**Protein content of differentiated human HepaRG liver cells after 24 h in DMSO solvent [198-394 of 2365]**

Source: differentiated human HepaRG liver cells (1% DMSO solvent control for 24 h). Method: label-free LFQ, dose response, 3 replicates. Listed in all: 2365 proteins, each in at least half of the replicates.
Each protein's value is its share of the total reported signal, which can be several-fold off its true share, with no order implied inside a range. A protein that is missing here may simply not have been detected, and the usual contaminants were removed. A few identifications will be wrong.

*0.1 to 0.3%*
* HYOU1 (Hypoxia up-regulated protein 1) [Q9Y4L1]

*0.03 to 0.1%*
* ABAT (4-aminobutyrate aminotransferase, mitochondrial) [P80404]
* ABHD14B (Putative protein-lysine deacylase ABHD14B) [Q96IU4]
* ACADM (Medium-chain specific acyl-CoA dehydrogenase, mitochondrial) [P11310]
* ACADVL (Very long-chain specific acyl-CoA dehydrogenase, mitochondrial) [P49748]
* ACAT2 (Acetyl-CoA acetyltransferase, cytosolic) [Q9BWD1]
* ACOT13 (Acyl-coenzyme A thioesterase 13) [Q9NPJ3]
* ACY1 (Aminoacylase-1) [Q03154]
* ADH5 (Alcohol dehydrogenase class-3) [P11766]
* AHCY (Adenosylhomocysteinase) [P23526]
* AHNAK (Neuroblast differentiation-associated protein AHNAK) [Q09666]
* AIFM1 (Apoptosis-inducing factor 1, mitochondrial) [O95831]
* ALDH7A1 (Alpha-aminoadipic semialdehyde dehydrogenase) [P49419]
* ALDH9A1 (4-trimethylaminobutyraldehyde dehydrogenase) [P49189]
* ANP32A (Acidic leucine-rich nuclear phosphoprotein 32 family member A) [P39687]
* ANXA4 (Annexin A4) [P09525]
* ANXA8L1 (Annexin A8-like protein 1) [Q5VT79]
* AOX1 (Aldehyde oxidase) [Q06278]
* APMAP (Adipocyte plasma membrane-associated protein) [Q9HDC9]
* APRT (Adenine phosphoribosyltransferase) [P07741]
* ASL (Argininosuccinate lyase) [P04424]
* ATP1A1 (Sodium/potassium-transporting ATPase subunit alpha-1) [P05023]
* ATP5IF1 (ATPase inhibitor, mitochondrial) [Q9UII2]
* ATP5ME (ATP synthase F(0) complex subunit e, mitochondrial) [P56385]
* ATP5MG (ATP synthase F(0) complex subunit g, mitochondrial) [O75964]
* ATP5MJ (ATP synthase F(0) complex subunit j, mitochondrial) [P56378]
* ATP5PB (ATP synthase peripheral stalk subunit b, mitochondrial) [P24539]
* CANX (Calnexin) [P27824]
* CARHSP1 (Calcium-regulated heat-stable protein 1) [Q9Y2V2]
* CAT (Catalase) [P04040]
* CAV1 (Caveolin-1) [Q03135]
* CAVIN1 (Caveolae-associated protein 1) [Q6NZI2]
* CBR1 (Carbonyl reductase [NADPH] 1) [P16152]
* CLIC1 (Chloride intracellular channel protein 1) [O00299]
* CNDP2 (Cytosolic non-specific dipeptidase) [Q96KP4]
* COX4I1 (Cytochrome c oxidase subunit 4 isoform 1, mitochondrial) [P13073]
* COX6C (Cytochrome c oxidase subunit 6C) [P09669]
* COX7C (Cytochrome c oxidase subunit 7C, mitochondrial) [P15954]
* DLST (Dihydrolipoyllysine-residue succinyltransferase component of 2-oxoglutarate dehydrogenase complex, mitochondrial) [P36957]
* DSTN (Destrin) [P60981]
* ECHDC3 (Enoyl-CoA hydratase domain-containing protein 3, mitochondrial) [Q96DC8]
* EEF1B2 (Elongation factor 1-beta) [P24534]
* EEF1G (Elongation factor 1-gamma) [P26641]
* EHD2 (EH domain-containing protein 2) [Q9NZN4]
* EIF4A1 (Eukaryotic initiation factor 4A-I) [P60842]
* ESD (S-formylglutathione hydrolase) [P10768]
* ETNK2 (Ethanolamine kinase 2) [Q9NVF9]
* FAH (Fumarylacetoacetase) [P16930]
* FAN1 (Fanconi-associated nuclease 1) [Q9Y2M0]
* FH (Fumarate hydratase, mitochondrial) [P07954]
* FKBP5 (Peptidyl-prolyl cis-trans isomerase FKBP5) [Q13451]
* GAGE13/GAGE2D/GAGE2A/… (G antigen 13) [Q4V321]
* GAMT (Guanidinoacetate N-methyltransferase) [Q14353]
* GANAB (Neutral alpha-glucosidase AB) [Q14697]
* GATD3 (Glutamine amidotransferase-like class 1 domain-containing protein 3, mitochondrial) [P0DPI2]
* GDI2 (Rab GDP dissociation inhibitor beta) [P50395]
* GLRX (Glutaredoxin-1) [P35754]
* GLUL (Glutamine synthetase) [P15104]
* GNAI2 (Guanine nucleotide-binding protein G(i) subunit alpha-2) [P04899]
* GNB2 (Guanine nucleotide-binding protein G(I)/G(S)/G(T) subunit beta-2) [P62879]
* GOT2 (Aspartate aminotransferase, mitochondrial) [P00505]
* GRHPR (Glyoxylate reductase/hydroxypyruvate reductase) [Q9UBQ7]
* GSR (Glutathione reductase, mitochondrial) [P00390]
* H1-2 (Histone H1.2) [P16403]
* HADH (Hydroxyacyl-coenzyme A dehydrogenase, mitochondrial) [Q16836]
* HAO1 (2-Hydroxyacid oxidase 1) [Q9UJM8]
* HDHD5 (Haloacid dehalogenase-like hydrolase domain-containing 5) [Q9BXW7]
* HGD (Homogentisate 1,2-dioxygenase) [Q93099]
* HIBADH (3-hydroxyisobutyrate dehydrogenase, mitochondrial) [P31937]
* HINT1 (Adenosine 5'-monophosphoramidase HINT1) [P49773]
* HLA-A (HLA class I histocompatibility antigen, A alpha chain) [P04439]
* HMGCS2 (Hydroxymethylglutaryl-CoA synthase, mitochondrial) [P54868]
* HNRNPA1/HNRNPA1L2 (Heterogeneous nuclear ribonucleoprotein A1) [P09651]
* HNRNPK (Heterogeneous nuclear ribonucleoprotein K) [P61978]
* HPD (4-hydroxyphenylpyruvate dioxygenase) [P32754]
* HSD17B10 (3-hydroxyacyl-CoA dehydrogenase type-2) [Q99714]
* HSPA1A/HSPA1B (Heat shock 70 kDa protein 1A) [P0DMV8]
* IDH2 (Isocitrate dehydrogenase [NADP], mitochondrial) [P48735]
* IDH3A (Isocitrate dehydrogenase [NAD] subunit alpha, mitochondrial) [P50213]
* LMNA (Prelamin-A/C) [P02545]
* MCCC2 (Methylcrotonoyl-CoA carboxylase beta chain, mitochondrial) [Q9HCC0]
* MGST3 (Glutathione S-transferase 3, mitochondrial) [O14880]
* MTCH2 (Mitochondrial carrier homolog 2) [Q9Y6C9]
* MTPN (Myotrophin) [P58546]
* MYH9 (Myosin-9) [P35579]
* MYL12A/MYL12B/MYL9 (Myosin regulatory light chain 12A) [P19105]
* MYL3/MYL1 (Myosin light chain 3) [P08590]
* MYL6 (Myosin light polypeptide 6) [P60660]
* NCL (Nucleolin) [P19338]
* NIBAN2 (Protein Niban 2) [Q96TA1]
* NIPSNAP1 (Protein NipSnap homolog 1) [Q9BPW8]
* NONO (Non-POU domain-containing octamer-binding protein) [Q15233]
* PCBP1 (Poly(rC)-binding protein 1) [Q15365]
* PDHA1 (Pyruvate dehydrogenase E1 component subunit alpha, somatic form, mitochondrial) [P08559]
* PDHB (Pyruvate dehydrogenase E1 component subunit beta, mitochondrial) [P11177]
* PDIA4 (Protein disulfide-isomerase A4) [P13667]
* PDIA6 (Protein disulfide-isomerase A6) [Q15084]
* PGD (6-phosphogluconate dehydrogenase, decarboxylating) [P52209]
* PGM1 (Phosphoglucomutase-1) [P36871]
* PHB1 (Prohibitin 1) [P35232]
* PHB2 (Prohibitin-2) [Q99623]
* PLEC (Plectin) [Q15149]
* PPA1 (Inorganic pyrophosphatase) [Q15181]
* PPIF (Peptidyl-prolyl cis-trans isomerase F, mitochondrial) [P30405]
* PPP2CB/PPP2CA (Serine/threonine-protein phosphatase 2A catalytic subunit beta isoform) [P62714]
* PRDX5 (Peroxiredoxin-5, mitochondrial) [P30044]
* PRKCSH (Glucosidase 2 subunit beta) [P14314]
* PSMD11 (26S proteasome non-ATPase regulatory subunit 11) [O00231]
* PSME1 (Proteasome activator complex subunit 1) [Q06323]
* PTMS (Parathymosin) [P20962]
* RACK1 (Small ribosomal subunit protein RACK1) [P63244]
* RAN (GTP-binding nuclear protein Ran) [P62826]
* RAP1B/RAP1BL (Ras-related protein Rap-1b) [P61224]
* RPL10 (Large ribosomal subunit protein uL16) [P27635]
* RPL10A (Large ribosomal subunit protein uL1) [P62906]
* RPL11 (Large ribosomal subunit protein uL5) [P62913]
* RPL12 (Large ribosomal subunit protein uL11) [P30050]
* RPL13 (Large ribosomal subunit protein eL13) [P26373]
* RPL13A (Large ribosomal subunit protein uL13) [P40429]
* RPL15 (Large ribosomal subunit protein eL15) [P61313]
* RPL17 (Large ribosomal subunit protein uL22) [P18621]
* RPL18 (Large ribosomal subunit protein eL18) [Q07020]
* RPL18A (Large ribosomal subunit protein eL20) [Q02543]
* RPL21 (Large ribosomal subunit protein eL21) [P46778]
* RPL22 (Large ribosomal subunit protein eL22) [P35268]
* RPL23 (Large ribosomal subunit protein uL14) [P62829]
* RPL23A (Large ribosomal subunit protein uL23) [P62750]
* RPL24 (Large ribosomal subunit protein eL24) [P83731]
* RPL27 (Large ribosomal subunit protein eL27) [P61353]
* RPL27A (Large ribosomal subunit protein uL15) [P46776]
* RPL28 (Large ribosomal subunit protein eL28) [P46779]
* RPL3 (Large ribosomal subunit protein uL3) [P39023]
* RPL30 (Large ribosomal subunit protein eL30) [P62888]
* RPL32 (Large ribosomal subunit protein eL32) [P62910]
* RPL34 (Large ribosomal subunit protein eL34) [P49207]
* RPL35 (Large ribosomal subunit protein uL29) [P42766]
* RPL4 (Large ribosomal subunit protein uL4) [P36578]
* RPL5 (Large ribosomal subunit protein uL18) [P46777]
* RPL6 (Large ribosomal subunit protein eL6) [Q02878]
* RPL7 (Large ribosomal subunit protein uL30) [P18124]
* RPL7A (Large ribosomal subunit protein eL8) [P62424]
* RPL8 (Large ribosomal subunit protein uL2) [P62917]
* RPL9 (Large ribosomal subunit protein uL6) [P32969]
* RPLP0/RPLP0P6 (Large ribosomal subunit protein uL10) [P05388]
* RPS11 (Small ribosomal subunit protein uS17) [P62280]
* RPS13 (Small ribosomal subunit protein uS15) [P62277]
* RPS15 (Small ribosomal subunit protein uS19) [P62841]
* RPS15A (Small ribosomal subunit protein uS8) [P62244]
* RPS16 (Small ribosomal subunit protein uS9) [P62249]
* RPS17 (Small ribosomal subunit protein eS17) [P08708]
* RPS18 (Small ribosomal subunit protein uS13) [P62269]
* RPS19 (Small ribosomal subunit protein eS19) [P39019]
* RPS2 (Small ribosomal subunit protein uS5) [P15880]
* RPS20 (Small ribosomal subunit protein uS10) [P60866]
* RPS21 (Small ribosomal subunit protein eS21) [P63220]
* RPS24 (Small ribosomal subunit protein eS24) [P62847]
* RPS25 (Small ribosomal subunit protein eS25) [P62851]
* RPS27A (Ubiquitin-ribosomal protein eS31 fusion protein) [P62979]
* RPS28 (Small ribosomal subunit protein eS28) [P62857]
* RPS3 (Small ribosomal subunit protein uS3) [P23396]
* RPS3A (Small ribosomal subunit protein eS1) [P61247]
* RPS4X (Small ribosomal subunit protein eS4, X isoform) [P62701]
* RPS5 (Small ribosomal subunit protein uS7) [P46782]
* RPS6 (Small ribosomal subunit protein eS6) [P62753]
* RPS7 (Small ribosomal subunit protein eS7) [P62081]
* RPS8 (Small ribosomal subunit protein eS8) [P62241]
* RPS9 (Small ribosomal subunit protein uS4) [P46781]
* RPSA (Small ribosomal subunit protein uS2) [P08865]
* RTN4 (Reticulon-4) [Q9NQC3]
* SAR1A (Small COPII coat GTPase SAR1A) [Q9NR31]
* SDHA (Succinate dehydrogenase [ubiquinone] flavoprotein subunit, mitochondrial) [P31040]
* SDHB (Succinate dehydrogenase [ubiquinone] iron-sulfur subunit, mitochondrial) [P21912]
* SELENBP1 (Methanethiol oxidase) [Q13228]
* SERPINB1 (Leukocyte elastase inhibitor) [P30740]
* SHMT1 (Serine hydroxymethyltransferase, cytosolic) [P34896]
* SHMT2 (Serine hydroxymethyltransferase, mitochondrial) [P34897]
* SLC25A1 (Tricarboxylate transport protein, mitochondrial) [P53007]
* SLC25A4 (ADP/ATP translocase 1) [P12235]
* SORD (Sorbitol dehydrogenase) [Q00796]
* SUCLG1 (Succinate--CoA ligase [ADP/GDP-forming] subunit alpha, mitochondrial) [P53597]
* SUCLG2 (Succinate--CoA ligase [GDP-forming] subunit beta, mitochondrial) [Q96I99]
* SULT1A1/SULT1A2/SULT1A3/… (Sulfotransferase 1A1) [P50225]
* TGM2 (Protein-glutamine gamma-glutamyltransferase 2) [P21980]
* TMT1A (Thiol S-methyltransferase TMT1A) [Q9H8H3]
* TPM3 (Tropomyosin alpha-3 chain) [P06753]
* TPP1 (Tripeptidyl-peptidase 1) [O14773]
* TPT1 (Translationally-controlled tumor protein) [P13693]
* TUBA1C (Tubulin alpha-1C chain) [Q9BQE3]
* TXNDC17 (Thioredoxin domain-containing protein 17) [Q9BRA2]
* TXNRD1 (Thioredoxin reductase 1, cytoplasmic) [Q16881]
* UBA1 (Ubiquitin-like modifier-activating enzyme 1) [P22314]
* UGT1A1 (UDP-glucuronosyltransferase 1A1) [P22309]
* UGT1A9/UGT1A8 (UDP-glucuronosyltransferase 1A9) [O60656]
* UQCC1 (Ubiquinol-cytochrome c reductase complex assembly factor 1) [Q9NVA1]
* UQCRC1 (Cytochrome b-c1 complex subunit 1, mitochondrial) [P31930]
* VCL (Vinculin) [P18206]
* VCP (Transitional endoplasmic reticulum ATPase) [P55072]